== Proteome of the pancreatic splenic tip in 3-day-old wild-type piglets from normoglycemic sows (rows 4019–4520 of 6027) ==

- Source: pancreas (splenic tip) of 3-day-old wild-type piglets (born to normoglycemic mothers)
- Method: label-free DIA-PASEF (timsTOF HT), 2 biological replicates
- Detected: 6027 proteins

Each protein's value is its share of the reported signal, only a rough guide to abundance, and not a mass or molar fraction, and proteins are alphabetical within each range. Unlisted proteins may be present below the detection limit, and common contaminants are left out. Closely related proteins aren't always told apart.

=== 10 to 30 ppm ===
gene_name	protein_name
A0A287A0G8	Endogenous retrovirus group K member 25 Pol
A0A287A155	Rab3 GTPase-activating protein catalytic subunit
A0A287AUR4	Ig-like domain-containing protein
A0A8W4FGJ9	QLQ domain-containing protein
A0A8W4FN14	Thyroid adenoma-associated protein
ABCA5	ATP binding cassette subfamily A member 5
ACOT11	Acyl-CoA thioesterase 11
ACOT8	palmitoyl-CoA hydrolase
ACTR1A	Alpha-centractin
ACTR5	Actin-related protein 5
ADAM17	Disintegrin and metalloproteinase domain-containing protein 17
ADAT2	tRNA-specific adenosine deaminase 2
ADGRB1	Adhesion G protein-coupled receptor B1
ADGRE5	Adhesion G protein-coupled receptor E5
AGPAT3	1-acyl-sn-glycerol-3-phosphate acyltransferase gamma isoform X1
AKAP17A	A-kinase anchoring protein 17A
ALDH1A3	Aldehyde dehydrogenase 1 family member A3
ANG	Angiogenin
ANKRD13A	Ankyrin repeat domain 13A
ANKRD46	Ankyrin repeat domain 46
APOB	Apolipoprotein B
APP	Amyloid-beta precursor protein
APTX	Aprataxin
ARFRP1	ADP-ribosylation factor-related protein 1
ARID1B	AT-rich interaction domain 1B
ARL6	ADP-ribosylation factor-like protein 6
AS3MT	Arsenite methyltransferase
ATE1	Arginyl-tRNA--protein transferase 1
ATF2	Cyclic AMP-dependent transcription factor ATF-2
ATG13	Autophagy related 13
ATG16L1	Autophagy related 16 like 1
ATG5	Autophagy protein 5
ATP1A2	Sodium/potassium-transporting ATPase subunit alpha-2
ATP6AP1	ATPase H+ transporting accessory protein 1
ATP6V0A2	V-type proton ATPase subunit a
ATRX	Transcriptional regulator ATRX
AZU1	Azurocidin
B3GAT3	Galactosylgalactosylxylosylprotein 3-beta-glucuronosyltransferase
BAG2	BAG cochaperone 2
BCAR1	BCAR1 scaffold protein, Cas family member
BIRC6	Baculoviral IAP repeat containing 6
BLOC1S1	Biogenesis of lysosome-related organelles complex 1 subunit 1
BLOC1S3	Biogenesis of lysosome-related organelles complex 1 subunit 3
BORCS6	BLOC-1-related complex subunit 6
BRD2	Bromodomain-containing protein 2
C1D	Nuclear nucleic acid-binding protein C1D
C1QB	Complement C1q B chain
C1S	Complement C1s
C2H5orf15	Chromosome 2 C5orf15 homolog
C5H12orf57	Protein C10
CADM4	Cell adhesion molecule 4
CALN1	Radical SAM core domain-containing protein
CAMK2G	calcium/calmodulin-dependent protein kinase
CAP2	Adenylyl cyclase-associated protein
CARD19	Caspase recruitment domain family member 19
CAST	Calpastatin
CBL	E3 ubiquitin-protein ligase CBL
CBR3	Carbonyl reductase (NADPH)
CCDC127	Coiled-coil domain-containing protein 127
CCDC137	Coiled-coil domain containing 137
CCDC9	Coiled-coil domain containing 9
CD93	CD93 molecule
CDC37L1	Hsp90 co-chaperone Cdc37-like 1
CDC40	Cell division cycle 40
CDH5	Cadherin-5
CDK6	Cyclin-dependent kinase 6
CEP131	Centrosomal protein 131
CFTR	Cystic fibrosis transmembrane conductance regulator
CHD1L	Chromodomain helicase DNA binding protein 1 like
CHD8	Chromodomain-helicase-DNA-binding protein 8
CHIA	chitinase
CHKA	ethanolamine kinase
CHMP7	Charged multivesicular body protein 7
CHTF18	Chromosome transmission fidelity factor 18
CIAO3	Cytosolic iron-sulfur assembly component 3
CLCN5	H(+)/Cl(-) exchange transporter 5
CLIC2	Chloride intracellular channel protein
CLN6	CLN6 transmembrane ER protein
CLPTM1L	Lipid scramblase CLPTM1L
COL4A6	Collagen type IV alpha 6 chain
COL6A6	Collagen type VI alpha 6 chain
COMMD5	COMM domain-containing protein 5
COMMD8	COMM domain containing 8
COPZ2	Coatomer subunit zeta
COQ4	Ubiquinone biosynthesis protein COQ4 homolog, mitochondrial
CORO1A	Coronin
CRYAB	Alpha-crystallin B chain
CSPG4	Chondroitin sulfate proteoglycan 4
CSRP2	Cysteine and glycine-rich protein 2
CTCF	CCCTC-binding factor
CTU2	Cytoplasmic tRNA 2-thiolation protein 2
CUL7	Cullin 7
CWC22	Pre-mRNA-splicing factor CWC22 homolog
CXCL12	Stromal cell-derived factor 1
CXHXorf38	Chromosome X CXorf38 homolog
DAO	D-amino-acid oxidase
DAPK1	non-specific serine/threonine protein kinase
DCAF11	DDB1- and CUL4-associated factor 11
DCLK1	non-specific serine/threonine protein kinase
DCP1A	mRNA-decapping enzyme 1A
DDHD2	DDHD domain containing 2
DDX24	ATP-dependent RNA helicase
DDX50	RNA helicase
DDX54	RNA helicase
DECR2	Peroxisomal 2,4-dienoyl-CoA reductase [(3E)-enoyl-CoA-producing]
DENND10	DENN domain containing 10
DENND4C	DENN domain containing 4C
DHPS	Deoxyhypusine synthase
DHX8	RNA helicase
DIMT1	rRNA adenine N(6)-methyltransferase
DMD	Dystrophin
DMXL1	Dmx like 1
DNAJB4	DnaJ heat shock protein family (Hsp40) member B4
DNAJC21	DnaJ heat shock protein family (Hsp40) member C21
DNM1	dynamin GTPase
DOCK6	Dedicator of cytokinesis 6
DPH5	diphthine methyl ester synthase
DUSP12	protein-tyrosine-phosphatase
DUSP23	protein-tyrosine-phosphatase
DXO	Decapping nuclease
DYSF	Dysferlin
EARS2	Nondiscriminating glutamyl-tRNA synthetase EARS2, mitochondrial
EBNA1BP2	EBNA1 binding protein 2
EDC3	Enhancer of mRNA-decapping protein 3
EED	Embryonic ectoderm development
EHMT1	Euchromatic histone lysine methyltransferase 1
EIF2AK3	PRKR-like endoplasmic reticulum kinase
EIF4ENIF1	Eukaryotic translation initiation factor 4E nuclear import factor 1
EIF4G3	Eukaryotic translation initiation factor 4 gamma 3
ELF1	E74 like ETS transcription factor 1
ELL2	Elongation factor for RNA polymerase II 2
ENPP6	Glycerophosphocholine cholinephosphodiesterase ENPP6
EP400	E1A binding protein p400
ERBIN	Erbb2 interacting protein
ERMP1	Endoplasmic reticulum metallopeptidase 1
EXD2	Exonuclease 3'-5' domain containing 2
EXOC6B	Exocyst complex component
EXOC8	Exocyst complex component 8
EXOSC7	Ribosomal RNA-processing protein 42
EXT2	Exostosin glycosyltransferase 2
F13A1	Coagulation factor XIII A chain
F9	Coagulation factor IX
FAM83H	Family with sequence similarity 83 member H
FAM8A1	Family with sequence similarity 8 member A1
FAM98C	Family with sequence similarity 98 member C
FAR1	Fatty acyl-CoA reductase
FARP2	FERM, ARH/RhoGEF and pleckstrin domain protein 2
FBLIM1	Filamin binding LIM protein 1
FBLN2	Fibulin 2
FBXO22	F-box only protein 22 isoform a
FBXO3	F-box only protein 3
FGF2	Fibroblast growth factor
FHIT	Bis(5'-adenosyl)-triphosphatase
FIBP	Acidic fibroblast growth factor intracellular-binding protein isoform b
FMNL3	Formin like 3
FOLR2	Folate receptor 2 (fetal)
FPGT	Fucose-1-phosphate guanylyltransferase
FUNDC2	FUN14 domain-containing protein 2
FUOM	L-fucose mutarotase
GAP43	Neuromodulin
GGA3	Golgi associated, gamma adaptin ear containing, ARF binding protein 3
GIMAP4	GTPase, IMAP family member 4
GINS3	DNA replication complex GINS protein PSF3
GIPC2	GIPC PDZ domain containing family member 2
GIT2	ARF GTPase-activating protein GIT2 isoform 5
GOLGA1	Golgin A1
GOLGA4	Golgin subfamily A member 4
GOLM1	Golgi membrane protein 1
GPATCH11	G patch domain-containing protein 11
GPC4	Glypican 4
GPCPD1	Glycerophosphocholine phosphodiesterase 1
GPKOW	G-patch domain and KOW motifs-containing protein
GPR108	G protein-coupled receptor 108
GPSM1	G-protein-signaling modulator 1
Grb10	Growth factor receptor-bound protein 10
GTF2E1	General transcription factor IIE subunit 1
GTF2E2	Transcription initiation factor IIE subunit beta
GTF3C1	Ral transcription factor IIIC subunit 1
GTF3C2	Ral transcription factor IIIC subunit 2
GTPBP3	GTP binding protein 3, mitochondrial
HACL1	2-hydroxyacyl-CoA lyase
HAUS6	HAUS augmin like complex subunit 6
HAUS8	HAUS augmin like complex subunit 8
HDAC3	Histone deacetylase 3
HDDC2	5'-deoxynucleotidase HDDC2
HEATR1	HEAT repeat-containing protein 1
HEATR5B	HEAT repeat containing 5B
HECTD1	E3 ubiquitin-protein ligase
HECTD4	HECT domain E3 ubiquitin protein ligase 4
HERC1	HECT and RLD domain containing E3 ubiquitin protein ligase family member 1
HEXB	Beta-hexosaminidase subunit beta
HEXIM2	HEXIM P-TEFb complex subunit 2
HHIP	Hedgehog-interacting protein
HIP1	Huntingtin interacting protein 1
HLCS	Holocarboxylase synthetase
HOOK2	Hook microtubule tethering protein 2
HS1BP3	HCLS1 binding protein 3
HSCB	HscB mitochondrial iron-sulfur cluster cochaperone
HSD3B7	Hydroxy-delta-5-steroid dehydrogenase, 3 beta- and steroid delta-isomerase 7
HSDL1	Inactive hydroxysteroid dehydrogenase-like protein 1
I3L7X7	Thioesterase domain-containing protein
IFI35	Interferon induced protein 35
IGFBP1	Insulin-like growth factor-binding protein 1
IGFBP2	Insulin-like growth factor-binding protein 2
IKBKG	NF-kappa-B essential modulator
INPP5B	phosphoinositide 5-phosphatase
INPPL1	Phosphatidylinositol 3,4,5-trisphosphate 5-phosphatase 2
INTS13	Integrator complex subunit 13
INTS2	Integrator complex subunit 2
INTS4	Integrator complex subunit 4
INTS6	Integrator complex subunit 6
IPO11	Importin 11
IRF3	Interferon regulatory factor 3
ITGA7	Integrin subunit alpha 7
ITIH5	Inter-alpha-trypsin inhibitor heavy chain 5
JCAD	Junctional cadherin 5 associated
KIAA1191	Putative monooxygenase p33MONOX
KIF13A	Kinesin family member 13A
KLKB1	Kallikrein B1
KRR1	KRR1 small subunit processome component
LAMA1	Laminin subunit alpha 1
LARP7	La-related protein 7
LEO1	RNA polymerase-associated protein LEO1
LGALSL	Galectin
LHPP	Phospholysine phosphohistidine inorganic pyrophosphate phosphatase
LIMD1	LIM domain-containing protein 1
LIPT2	Octanoyl-[acyl-carrier-protein]:protein N-octanoyltransferase LIPT2, mitochondrial
LOC100153925	Mitotic-spindle organizing protein 2A isoform X4
LOC100522401	FAM21/CAPZIP domain-containing protein
LPCAT1	Lysophosphatidylcholine acyltransferase 1
LRCH4	Leucine rich repeats and calponin homology domain containing 4
LRRC1	Leucine rich repeat containing 1
LVRN	Aminopeptidase
LYPLAL1	palmitoyl-protein hydrolase
MARK2	non-specific serine/threonine protein kinase
MBD1	Methyl-CpG binding domain protein 1
MED1	Mediator of RNA polymerase II transcription subunit 1
MED16	Mediator of RNA polymerase II transcription subunit 16
MEF2A	Myocyte enhancer factor 2A
MEF2D	Myocyte enhancer factor 2D
MFF	Mitochondrial fission factor
MFGE8	Lactadherin
MFN1	Mitochondrial mitofusin 1
MGAM	Maltase-glucoamylase
MKNK1	MAP kinase-interacting serine/threonine-protein kinase 1
MLF2	Myeloid leukemia factor 2
MMAA	Metabolism of cobalamin associated A
MOSPD2	Motile sperm domain containing 2
MPG	DNA-3-methyladenine glycosylase II
MPP3	MAGUK p55 scaffold protein 3
MROH1	Maestro heat like repeat family member 1
MRPL22	Large ribosomal subunit protein uL22m
MRPL34	Large ribosomal subunit protein bL34m
MRPL45	Large ribosomal subunit protein mL45
MRPL9	Large ribosomal subunit protein bL9m
MRPS11	Mitochondrial ribosomal protein S11
MTHFSD	Methenyltetrahydrofolate synthase domain-containing protein
MTIF2	Translation initiation factor IF-2, mitochondrial
MTX3	Metaxin
MUC1	Mucin 1, cell surface associated
MYCBP	MYC binding protein
MYO1D	Unconventional myosin-Id
MYO5B	Myosin VB
NADK2	NAD kinase 2, mitochondrial
NCAPD2	Condensin complex subunit 1
NCAPG2	Non-SMC condensin II complex subunit G2
NDUFAF2	NADH:ubiquinone oxidoreductase complex assembly factor 2
NEDD4L	HECT-type E3 ubiquitin transferase
NEK3	NIMA related kinase 3
NFXL1	Nuclear transcription factor, X-box binding like 1
NKAP	NFKB activating protein
NOL10	Nucleolar protein 10
NOL6	Nucleolar protein 6
NOP14	NOP14 nucleolar protein
NOSIP	Nitric oxide synthase-interacting protein
NQO1	NAD(P)H dehydrogenase [quinone] 1
NSL1	NSL1 component of MIS12 kinetochore complex
NT5C3A	5'-nucleotidase
NT5DC3	5'-nucleotidase domain containing 3
NTAN1	Protein N-terminal asparagine amidohydrolase
NUDT12	NAD-capped RNA hydrolase NUDT12
NUDT16	U8 snoRNA-decapping enzyme
NUDT22	Nudix hydrolase 22
NUDT4	diphosphoinositol-polyphosphate diphosphatase
NUP188	Nucleoporin NUP188
OCRL	phosphoinositide 5-phosphatase
OSBPL3	Oxysterol-binding protein
P3H3	procollagen-proline 3-dioxygenase
PACSIN3	Protein kinase C and casein kinase substrate in neurons 3
PAM	Peptidylglycine alpha-amidating monooxygenase
PARD3	Par-3 family cell polarity regulator
PARD6B	Par-6 family cell polarity regulator beta
PARG	poly(ADP-ribose) glycohydrolase
PARS2	proline--tRNA ligase
PATJ	PATJ crumbs cell polarity complex component
PCDH1	Protocadherin 1
PCIF1	Phosphorylated CTD interacting factor 1
PCM1	Pericentriolar material 1
PCYOX1L	Prenylcysteine oxidase 1 like
PDGFRB	Platelet-derived growth factor receptor beta
PDP1	[Pyruvate dehydrogenase [acetyl-transferring]]-phosphatase 1, mitochondrial
PDPK1	3-phosphoinositide-dependent protein kinase 1
PDZD11	PDZ domain-containing protein 11
PEX1	Peroxisomal ATPase PEX1
PEX11B	Peroxisomal biogenesis factor 11 beta
PHC2	Polyhomeotic homolog 2
PHF2	PHD finger protein 2
PHF8	PHD finger protein 8
PHIP	Pleckstrin homology domain interacting protein
PHKB	Phosphorylase b kinase regulatory subunit
PHKG2	phosphorylase kinase
PI4K2B	Phosphatidylinositol 4-kinase type 2
PIK3C3	Phosphatidylinositol 3-kinase catalytic subunit type 3
PIP4K2C	Phosphatidylinositol 5-phosphate 4-kinase type-2 gamma
PKN2	protein kinase C
PLA1A	Phospholipase A1 member A
PLCG1	1-phosphatidylinositol 4,5-bisphosphate phosphodiesterase gamma
PLEKHF2	Pleckstrin homology and FYVE domain containing 2
PLOD2	procollagen-lysine 5-dioxygenase
POFUT2	GDP-fucose protein O-fucosyltransferase 2
POGLUT1	Protein O-glucosyltransferase 1
POLA2	DNA polymerase alpha subunit B
POLD4	DNA polymerase delta 4, accessory subunit
POLE3	DNA polymerase epsilon subunit 3
POLR1F	DNA-directed RNA polymerase subunit
POLR2G	DNA-directed RNA polymerase subunit
POLR2I	DNA-directed RNA polymerase II subunit RPB9
POLR3B	DNA-directed RNA polymerase subunit beta
POLR3F	DNA-directed RNA polymerase III subunit RPC6
POM121C	Nuclear envelope pore membrane protein POM 121C
PPFIA1	PTPRF interacting protein alpha 1
PPIP5K2	Inositol hexakisphosphate and diphosphoinositol-pentakisphosphate kinase
PPP1R13L	Protein phosphatase 1 regulatory subunit 13 like
PPP2R5A	Serine/threonine-protein phosphatase 2A 56 kDa regulatory subunit
PPP6R2	Protein phosphatase 6 regulatory subunit 2
PPWD1	Peptidylprolyl isomerase domain and WD repeat-containing 1
PRCC	Proline rich mitotic checkpoint control factor
PRIM1	DNA primase
PRKAR2B	Protein kinase cAMP-dependent type II regulatory subunit beta
PRKCD	protein kinase C
PRKD3	Serine/threonine-protein kinase
PRKDC	DNA-dependent protein kinase catalytic subunit
PRMT3	Protein arginine methyltransferase 3
PROCR	Protein C receptor
PRPF39	Pre-mRNA processing factor 39
PRRC2B	Proline rich coiled-coil 2B
PSMB9	Proteasome subunit beta
PSMG3	Proteasome assembly chaperone 3
PTF1A	Pancreas transcription factor 1 subunit alpha
PTGFRN	Prostaglandin F2 receptor inhibitor
PTPRA	Receptor-type tyrosine-protein phosphatase alpha
PUS1	Pseudouridine synthase 1
PUS3	Pseudouridine synthase 3
QPCTL	glutaminyl-peptide cyclotransferase
RAB11FIP1	Rab11 family-interacting protein 1
RAB23	RAB23, member RAS onco family
RAB32	Ras-related protein Rab-32
RAB3C	Ras-related protein Rab-3
RABGAP1L	RAB GTPase activating protein 1 like
RAF1	RAF proto-oncogene serine/threonine-protein kinase
RASA3	RAS p21 protein activator 3
RBM27	RNA binding motif protein 27
RBM42	RNA-binding protein 42
RBM5	RNA binding motif protein 5
RBP5	Retinol binding protein 5
RCOR1	REST corepressor 1
REL	REL proto-onco, NF-kB subunit
RFC1	Replication factor C subunit 1
RFFL	RING-type E3 ubiquitin transferase
RFTN1	Raftlin, lipid raft linker 1
RIF1	Replication timing regulatory factor 1
RIOK3	Serine/threonine-protein kinase RIO3
RIPOR1	RHO family interacting cell polarization regulator 1
RNF214	Ring finger protein 214
RNGTT	mRNA-capping enzyme
RPF2	Ribosome production factor 2 homolog
RPP40	Ribonuclease P/MRP subunit p40
RPRD1A	Regulation of nuclear pre-mRNA domain-containing protein
RPS6KB2	non-specific serine/threonine protein kinase
RRP1	Ribosomal RNA processing 1
RXRB	Retinoid X receptor beta
SAP130	Histone deacetylase complex subunit SAP130 isoform X2
SAP30BP	SAP30 binding protein
SBF1	SET binding factor 1
SCAF4	SR-related CTD associated factor 4
SCIN	Scinderin
SEPTIN4	Septin
SEPTIN5	Septin
SERPINB9	Serpin peptidase inhibitor, clade B (ovalbumin), member 9
SGPP1	Sphingosine-1-phosphate phosphatase 1
SH3PXD2B	SH3 and PX domains 2B
SIPA1L3	Signal induced proliferation associated 1 like 3
SKP1	S-phase kinase-associated protein 1
SLC16A1	Monocarboxylate transporter 1
SLC1A4	Amino acid transporter
SLC26A2	Sulfate transporter
SLC2A1	Solute carrier family 2, facilitated glucose transporter member 1
SLC30A5	Zinc transporter
SLC35B1	Solute carrier family 35 member B1
SLC37A3	Sugar phosphate exchanger 3
SLC44A1	Choline transporter-like protein
SMARCD1	SWI/SNF related, matrix associated, actin dependent regulator of chromatin, subfamily d, member 1
SMARCD3	SWI/SNF related, matrix associated, actin dependent regulator of chromatin, subfamily d, member 3
SMG9	Nonsense-mediated mRNA decay factor SMG9
SMPD4	Sphingomyelin phosphodiesterase 4
SMTN	Smoothelin
SORL1	Sortilin-related receptor
SPC24	Kinetochore protein Spc24
SPG7	Paraplegin
SPIN1	Spindlin-1
SPOUT1	Putative methyltransferase C9orf114
SPRYD3	SPRY domain containing 3
SRR	L-serine ammonia-lyase
ST8SIA5	ST8 alpha-N-acetyl-neuraminide alpha-2,8-sialyltransferase 5
STAM2	Signal transducing adaptor molecule 2
STARD13	StAR related lipid transfer domain containing 13
STARD7	StAR related lipid transfer domain containing 7
STAT6	Signal transducer and activator of transcription
STBD1	CBM20 domain-containing protein
STIM1	Stromal interaction molecule 1
STIM2	Stromal interaction molecule 2
STRIP1	Striatin-interacting protein 1
STXBP5	Syntaxin binding protein 5
STXBP6	Syntaxin binding protein 6
SUDS3	SDS3 homolog, SIN3A corepressor complex component
SUGP2	SURP and G-patch domain containing 2
SUMF1	Sulfatase modifying factor 1
SYNGR2	Synaptogyrin
SYNJ1	phosphoinositide 5-phosphatase
TAF7	Transcription initiation factor TFIID subunit 7
TBC1D10B	TBC1 domain family member 10B
TCIRG1	V-type proton ATPase subunit a
TDP2	Tyrosyl-DNA phosphodiesterase 2
TDRP	Testis development related protein
TFB1M	rRNA adenine N(6)-methyltransferase
TGFB1I1	Transforming growth factor beta-1-induced transcript 1 protein
THTPA	Thiamine-triphosphatase
TJAP1	Tight junction associated protein 1
TMEM201	Transmembrane protein 201
TMEM63A	Transmembrane protein 63A
TMOD1	Tropomodulin-1
TOR1A	Torsin
TP53I3	Tumor protein p53 inducible protein 3
TPM2	Tropomyosin beta chain
TRAFD1	TRAF-type zinc finger domain-containing protein 1
TRAPPC10	Trafficking protein particle complex subunit 10
TRAPPC11	Trafficking protein particle complex 11
TRIM21	RING-type E3 ubiquitin transferase
TRIM26	Tripartite motif-containing protein 26
TRIOBP	PH domain-containing protein
TRMT10A	tRNA (guanine(9)-N(1))-methyltransferase
TSC1	TSC complex subunit 1
TSC22D1	TSC22 domain family protein 1
TSPAN13	Tetraspanin-13
TSPAN14	Tetraspanin 14
TTC9C	Tetratricopeptide repeat domain 9C
TTF2	Transcription termination factor 2
TUBGCP4	Gamma-tubulin complex component
TXNDC15	Thioredoxin domain containing 15
UBAP1	Ubiquitin associated protein 1
UBL7	Ubiquitin like 7
UBLCP1	Ubiquitin-like domain-containing CTD phosphatase 1
UBP1	Upstream binding protein 1
UBXN6	UBX domain protein 6
UCK1	Uridine-cytidine kinase
USF1	Upstream stimulatory factor 1
USF2	Upstream transcription factor 2, c-fos interacting
USP19	ubiquitinyl hydrolase 1
UTP15	U3 small nucleolar RNA-associated protein 15 homolog
UTP4	U3 small nucleolar RNA-associated protein 4 homolog isoform 1
UVRAG	UV radiation resistance associated
VASN	Vasorin
VIPAS39	Spermatogenesis-defective protein 39 homolog
VPS18	Vacuolar protein sorting-associated protein 18 homolog
VPS26C	Down syndrome critical region protein 3 isoform 1
VPS37C	VPS37C subunit of ESCRT-I
WASHC1	WASH complex subunit 1
WASHC4	WASH complex subunit 4
WDR11	WD repeat domain 11
WDR41	WD repeat domain 41
WDR46	WD repeat domain 46
WDR55	WD repeat-containing protein 55
WDR6	tRNA (34-2'-O)-methyltransferase regulator WDR6
WDR75	WD repeat domain 75
WDR89	WD repeat-containing protein 89
WDSUB1	WD repeat, SAM and U-box domain-containing protein 1
WIPI2	WD repeat domain phosphoinositide-interacting protein 2
WIZ	WIZ zinc finger
XBP1	X-box-binding protein 1
XRN1	5'-3' exoribonuclease 1
YIPF6	Protein YIPF
ZC3H11A	Zinc finger CCCH domain-containing protein 11A isoform X1
ZDHHC13	Palmitoyltransferase
ZDHHC5	Palmitoyltransferase
ZFP91	ZFP91 zinc finger protein, atypical E3 ubiquitin ligase
ZFTRAF1	Zinc finger TRAF-type containing 1
ZFYVE19	Zinc finger FYVE-type containing 19
ZKSCAN1	Zinc finger with KRAB and SCAN domains 1
ZMIZ1	Zinc finger MIZ-type containing 1
ZNF629	Zinc finger protein 629
ZNG1	CobW C-terminal domain-containing protein
ZNRF2	RING-type E3 ubiquitin transferase